Title: LOC100520680 platelet factor 4 in Sus scrofa [XP_013834226.1]

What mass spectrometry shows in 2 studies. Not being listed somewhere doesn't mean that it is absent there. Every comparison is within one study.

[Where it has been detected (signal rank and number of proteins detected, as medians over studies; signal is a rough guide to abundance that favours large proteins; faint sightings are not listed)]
- lung lower lobe	#970 of 3200 (1 study)
- lung upper lobe	#990 of 2900 (1 study)
- lung	#980 of 2400 (1 study)